LPI 22:4

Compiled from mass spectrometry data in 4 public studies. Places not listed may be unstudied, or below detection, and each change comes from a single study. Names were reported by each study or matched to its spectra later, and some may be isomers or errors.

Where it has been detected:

  blood serum (Homo sapiens) [1 study]
  Neuro2A cells (Mus musculus) [1 study]
  liver (Mus musculus) [1 study]
  liver tumor (Mus musculus) [1 study]
  cultured cells (Trypanosoma brucei brucei) [1 study]

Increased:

  MMV688279 (0.5 µM, 5 h) vs DMSO [cultured bloodstream-form Trypanosoma brucei brucei strain 427 cells]: 2.8× (n=4)
  MMV688796 (0.5 µM, 5 h) vs DMSO [cultured bloodstream-form Trypanosoma brucei brucei strain 427 cells]: 1.9× (n=3)
  MMV688797 (0.5 µM, 5 h) vs DMSO [cultured bloodstream-form Trypanosoma brucei brucei strain 427 cells]: 1.8× (n=4)